Title: V-set and transmembrane domain-containing protein 1 (VSTM1), Homo sapiens

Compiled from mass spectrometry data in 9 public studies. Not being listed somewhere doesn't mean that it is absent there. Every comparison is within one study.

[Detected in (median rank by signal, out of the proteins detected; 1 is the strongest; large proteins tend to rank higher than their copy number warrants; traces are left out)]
- neutrophils [no. 1700 of 3200 (3 studies, 1500 to 1900)]
- AML cells [no. 3300 of 6000 (1 study)]
- blood neutrophils [no. 2600 of 3800 (5 studies, 550 to 3100)]